**Schizosaccharomyces pombe tom5 (Mitochondrial import receptor subunit tom5) [G2TRP7]**

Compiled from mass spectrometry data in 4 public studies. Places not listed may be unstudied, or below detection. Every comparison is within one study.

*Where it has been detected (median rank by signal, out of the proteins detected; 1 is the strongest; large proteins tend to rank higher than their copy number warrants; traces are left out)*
  cultured cells [rank 1500 of 3000 (2 studies, 1400 to 1600)]

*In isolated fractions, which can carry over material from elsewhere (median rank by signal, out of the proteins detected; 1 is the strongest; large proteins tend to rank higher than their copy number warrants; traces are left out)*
  cultured cells, culture medium [rank 340 of 2800 (1 study)]

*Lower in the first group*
  phosphate-free medium for 8 h vs before starvation, in Schizosaccharomyces pombe whole-cell lysates: 1.5×
  phosphate-free medium for 12 h vs before starvation, in Schizosaccharomyces pombe whole-cell lysates: 1.7×